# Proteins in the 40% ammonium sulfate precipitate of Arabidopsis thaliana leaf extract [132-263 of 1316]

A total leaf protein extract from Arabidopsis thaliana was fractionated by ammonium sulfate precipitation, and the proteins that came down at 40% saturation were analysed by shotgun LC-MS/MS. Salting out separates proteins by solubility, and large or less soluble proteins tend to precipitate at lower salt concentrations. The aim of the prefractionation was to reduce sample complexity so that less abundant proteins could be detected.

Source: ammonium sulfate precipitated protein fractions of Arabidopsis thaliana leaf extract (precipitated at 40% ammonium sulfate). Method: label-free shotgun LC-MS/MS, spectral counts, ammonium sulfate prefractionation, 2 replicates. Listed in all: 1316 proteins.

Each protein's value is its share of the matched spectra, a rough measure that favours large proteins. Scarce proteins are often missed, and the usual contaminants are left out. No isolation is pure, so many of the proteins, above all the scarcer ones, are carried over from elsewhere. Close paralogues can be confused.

rank	gene	description	amount (%)	annotated_in
132	At3g47520	Malate dehydrogenase, chloroplastic	0.14	plastid and chloroplast
133	PSBO2	Oxygen-evolving enhancer protein 1-2, chloroplastic	0.14	plastid and chloroplast
134	ACR11	ACT domain-containing protein ACR11	0.14	plastid and chloroplast
135	METK4	S-adenosylmethionine synthase 4	0.14	cytoplasm
136	GWD3	Phosphoglucan, water dikinase, chloroplastic	0.13	plastid and chloroplast
137	PGMP	Phosphoglucomutase, chloroplastic	0.13	plastid and chloroplast
138	BAM3	Beta-amylase 3, chloroplastic	0.13	plastid and chloroplast
139	LPD1	Dihydrolipoyl dehydrogenase 1, mitochondrial	0.13	mitochondrion
140	RPE	Ribulose-5-phosphate-3-epimerase, chloroplastic	0.13	plastid and chloroplast
141	GSTF2	Glutathione S-transferase F2	0.13	cytoplasm and cytosol
142	TSN2	Ribonuclease TUDOR 2	0.13	cytoplasm and perinuclear region
143	EMB1030	Probable alanine--tRNA ligase, chloroplastic	0.13	
144	LFNR2	Ferredoxin--NADP reductase, leaf isozyme 2, chloroplastic	0.13	plastid and chloroplast
145	GRF1	14-3-3-like protein GF14 chi	0.13	nucleus and cytoplasm
146	RPS16C	Small ribosomal subunit protein uS9x	0.13	cytoplasm
147	VHA-E1	V-type proton ATPase subunit E1	0.13	vacuole
148	ACLB-1	ATP-citrate synthase beta chain protein 1	0.13	cytoplasm and cytosol
149	RPL8A	Large ribosomal subunit protein uL2z	0.13	cytoplasm
150	PAP6	Plastid-lipid-associated protein 6, chloroplastic	0.13	plastid and chloroplast
151	At5g14260	Rubisco methyltransferase family protein	0.13	
152	HSP70-15/HSP70-14	Heat shock 70 kDa protein 15	0.13	cytoplasm and nucleus
153	IMPA2	Importin subunit alpha-2	0.13	nucleus
154	At5g35170	Adenylate kinase family protein	0.13	
155	UBA1	Ubiquitin-activating enzyme E1 1	0.13	
156	LTA2	Dihydrolipoyllysine-residue acetyltransferase component 4 of pyruvate dehydrogenase complex, chloroplastic	0.13	plastid and chloroplast
157	HBP1	At1g17100	0.13	
158	UPP	Uracil phosphoribosyltransferase, chloroplastic	0.13	plastid and chloroplast
159	DPE2	4-alpha-glucanotransferase DPE2	0.13	cytoplasm and cytosol
160	CSP41A	Chloroplast stem-loop binding protein of 41 kDa a, chloroplastic	0.12	plastid and chloroplast
161	HSP70-3	Heat shock 70 kDa protein 3	0.12	cytoplasm and nucleus
162	GAPA-2	Glyceraldehyde-3-phosphate dehydrogenase	0.12	
163	GGAT2	Glutamate--glyoxylate aminotransferase 2	0.12	peroxisome
164	RPL4A	Large ribosomal subunit protein uL4z	0.12	
165	DHQS	3-dehydroquinate synthase, chloroplastic	0.12	plastid and chloroplast
166	RPL7B	Large ribosomal subunit protein uL30y	0.12	
167	ARP1	Large ribosomal subunit protein uL3z	0.12	cytoplasm
168	RPL5A	Large ribosomal subunit protein uL18z	0.12	cytoplasm and nucleus
169	At4g30310	FGGY family of carbohydrate kinase	0.12	
170	GLDP2	Glycine dehydrogenase (decarboxylating) 2, mitochondrial	0.12	mitochondrion
171	T8G24.2	F17A17.37 protein	0.12	
172	FBA5	Fructose-bisphosphate aldolase 5, cytosolic	0.12	cytoplasm and cytosol
173	RPS4B/RPS4A	Small ribosomal subunit protein eS4y	0.12	cytoplasm
174	VHA-B1	V-type proton ATPase subunit B1	0.12	vacuole
175	GRF3	14-3-3-like protein GF14 psi	0.12	cytoplasm and nucleus
176	HSP70-1	Heat shock 70 kDa protein 1	0.12	cytoplasm and cytosol
177	At4g18440	Adenylosuccinate lyase	0.12	
178	At2g33210	Chaperonin CPN60-like 1, mitochondrial	0.12	mitochondrion
179	TIM	Triosephosphate isomerase, chloroplastic	0.12	plastid and chloroplast
180	CAC2	Biotin carboxylase, chloroplastic	0.12	plastid and chloroplast
181	ARGAH2	Arginase 2, chloroplastic/mitochondrial	0.12	mitochondrion and plastid
182	CP29B	RNA-binding protein CP29B, chloroplastic	0.12	plastid and chloroplast
183	TSN1	Ribonuclease TUDOR 1	0.12	cytoplasm and cytoplasmic granule
184	PAP1	Probable plastid-lipid-associated protein 1, chloroplastic	0.12	plastid and chloroplast
185	GSTF9	Glutathione S-transferase F9	0.12	cytoplasm and cytosol
186	PSBP2	Putative oxygen-evolving enhancer protein 2-2	0.12	
187	ACT7	Actin-7	0.12	cytoplasm and cytoskeleton
188	ALDH2B4	Aldehyde dehydrogenase family 2 member B4, mitochondrial	0.11	mitochondrion
189	DHAD	Dihydroxy-acid dehydratase, chloroplastic	0.11	plastid and chloroplast
190	GRF6	14-3-3-like protein G-BOX factor 14 lambda	0.11	nucleus and cell membrane
191	ROC4	Rotamase CYP 4	0.11	
192	NAGK	Acetylglutamate kinase, chloroplastic	0.11	plastid and chloroplast
193	At1g53240	Malate dehydrogenase 1, mitochondrial	0.11	mitochondrion
194	TGG1	Myrosinase 1	0.11	vacuole
195	CYP37	Peptidyl-prolyl cis-trans isomerase CYP37, chloroplastic	0.11	plastid and chloroplast
196	PRXQ	Peroxiredoxin Q, chloroplastic	0.11	plastid and chloroplast
197	UGD2	UDP-glucose 6-dehydrogenase 2	0.11	
198	GRF2	14-3-3-like protein GF14 omega	0.11	nucleus and cytoplasm
199	EMB2247	Valine--tRNA ligase, chloroplastic/mitochondrial 2	0.11	plastid and chloroplast
200	PPC1	Phosphoenolpyruvate carboxylase 1	0.11	cytoplasm
201	PAP3	Probable plastid-lipid-associated protein 3, chloroplastic	0.11	plastid and chloroplast
202	BSL1	Serine/threonine-protein phosphatase BSL1	0.11	nucleus
203	DHS2	Phospho-2-dehydro-3-deoxyheptonate aldolase 2, chloroplastic	0.11	plastid and chloroplast
204	GWD1	Alpha-glucan water dikinase 1, chloroplastic	0.11	plastid and chloroplast
205	VHA-G1	V-type proton ATPase subunit G1	0.11	cell membrane and vacuole
206	APP2	Aminopeptidase P2	0.11	plastid and chloroplast
207	SIR	Assimilatory sulfite reductase (ferredoxin), chloroplastic	0.11	plastid and chloroplast
208	NDK1	Nucleoside diphosphate kinase 1	0.11	peroxisome and nucleus
209	At4g18810	NAD(P)-binding Rossmann-fold superfamily protein	0.11	
210	SOX	Sulfite oxidase	0.11	peroxisome
211	JAL35	Jacalin-related lectin 35	0.11	
212	At3g08740	Elongation factor P (EF-P) family protein	0.11	
213	SHM1	Serine hydroxymethyltransferase 1, mitochondrial	0.11	mitochondrion and cytoplasm
214	TL17	Thylakoid lumenal 17.4 kDa protein, chloroplastic	0.11	plastid and chloroplast
215	ALDH7B4	Aldehyde dehydrogenase family 7 member B4	0.11	
216	ALDH11A3	Aldehyde dehydrogenase 11A3	0.11	
217	PLDALPHA1	Phospholipase D alpha 1	0.11	cytoplasm and cell membrane
218	ENO2	Bifunctional enolase 2/transcriptional activator	0.11	cytoplasm and cytosol
219	RPL5	Large ribosomal subunit protein uL5c	0.1	plastid and chloroplast
220	At2g43945	Cysteine sulfinate desulfinase/cysteine desulfurase and related enzymes	0.1	
221	RPS6B	Small ribosomal subunit protein eS6y	0.1	
222	CFBP1	Fructose-1,6-bisphosphatase 1, chloroplastic	0.1	plastid and chloroplast
223	PDX11	Pyridoxal 5'-phosphate synthase subunit PDX1.1	0.1	cytoplasm
224	GLO2	Glycolate oxidase 2	0.1	peroxisome
225	CTIMC	Triosephosphate isomerase, cytosolic	0.1	cytoplasm and mitochondrion
226	TS1	Threonine synthase 1, chloroplastic	0.1	plastid and chloroplast
227	MDH1	Malate dehydrogenase 1, cytoplasmic	0.1	cytoplasm
228	ISPG	4-hydroxy-3-methylbut-2-en-1-yl diphosphate synthase (ferredoxin), chloroplastic	0.1	plastid and chloroplast
229	NIT3	Nitrilase 3	0.1	cell membrane
230	RPN1A	26S proteasome non-ATPase regulatory subunit 2 homolog A	0.1	nucleus and cytoplasm
231	rps3	Small ribosomal subunit protein uS3c	0.1	plastid and chloroplast
232	ZDS1	Zeta-carotene desaturase, chloroplastic/chromoplastic	0.1	plastid and chloroplast
233	IIL1	3-isopropylmalate dehydratase large subunit, chloroplastic	0.1	plastid and chloroplast
234	NTRC	NADPH-dependent thioredoxin reductase 3	0.1	plastid and chloroplast
235	RD21A	Cysteine proteinase RD21A	0.099	vacuole and Golgi
236	APA1	Aspartic proteinase A1	0.099	
237	OOP	Zincin-like metalloproteases family protein	0.099	
238	ACX1	Peroxisomal acyl-coenzyme A oxidase 1	0.099	peroxisome
239	PSBO1	Oxygen-evolving enhancer protein 1-1, chloroplastic	0.099	plastid and chloroplast
240	XYLA	Xylose isomerase	0.099	
241	At5g27470	Serine--tRNA ligase, cytoplasmic	0.098	cytoplasm and cytosol
242	KAB1	Probable voltage-gated potassium channel subunit beta	0.098	
243	AKR2A	Ankyrin repeat domain-containing protein 2A	0.098	cytoplasm and nucleus
244	At1g74260	Probable phosphoribosylformylglycinamidine synthase, chloroplastic/mitochondrial	0.098	plastid and chloroplast
245	IBI1	Aspartate--tRNA ligase 2, cytoplasmic	0.098	cytoplasm and cytosol
246	ATPD	ATP synthase subunit delta, chloroplastic	0.096	plastid and chloroplast
247	RAF1.1	Rubisco accumulation factor 1.1, chloroplastic	0.096	plastid and chloroplast
248	CARA	Carbamoyl phosphate synthase small chain, chloroplastic	0.096	plastid and chloroplast
249	CORI3	Cystine lyase CORI3	0.096	
250	PPDK	Pyruvate, phosphate dikinase 1, chloroplastic	0.095	plastid and chloroplast
251	ERD7	Protein EARLY-RESPONSIVE TO DEHYDRATION 7, chloroplastic	0.094	plastid and chloroplast
252	WIN1	Acetylornithine aminotransferase, chloroplastic/mitochondrial	0.094	plastid and chloroplast
253	RACK1A	Small ribosomal subunit protein RACK1z	0.094	cytoplasm and nucleus
254	PMDH1	Malate dehydrogenase 1, peroxisomal	0.093	peroxisome
255	CYP38	Peptidyl-prolyl cis-trans isomerase CYP38, chloroplastic	0.093	plastid and chloroplast
256	LPD2	Dihydrolipoyl dehydrogenase 2, chloroplastic	0.093	plastid and chloroplast
257	At5g35100	Cyclophilin-like peptidyl-prolyl cis-trans isomerase family protein	0.093	
258	GSL-OH	Probable 2-oxoacid dependent dioxygenase	0.093	
259	PAB4	Polyadenylate-binding protein 4	0.093	cytoplasm and nucleus
260	RPSaA	Small ribosomal subunit protein uS2z	0.092	cytoplasm
261	At1g62780	Dimethylallyl, adenosine tRNA methylthiotransferase	0.092	
262	NIA2	Nitrate reductase [NADH] 2	0.092	
263	MS2	5-methyltetrahydropteroyltriglutamate--homocysteine methyltransferase 2	0.092	cytoplasm and cytosol